V5HJX1 Putative 60 kDa heat shock protein mitochondrial in Ixodes ricinus

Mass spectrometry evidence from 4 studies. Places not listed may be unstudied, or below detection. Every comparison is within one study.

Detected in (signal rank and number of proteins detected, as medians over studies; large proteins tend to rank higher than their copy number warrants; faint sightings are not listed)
- midgut — no. 30 of 430 (3 studies, 21 to 67)
- hemocytes — no. 33 of 220 (1 study)

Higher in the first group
- midgut of adult female Ixodes ricinus ticks | 1 day of feeding vs unfed | 2.2× (n=3)
- midgut of adult female Ixodes ricinus ticks | 3 days of feeding vs unfed | 1.9× (n=3)

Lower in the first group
- midgut of adult female Ixodes ricinus ticks | 11 days after detachment vs unfed | 1.5× (n=3)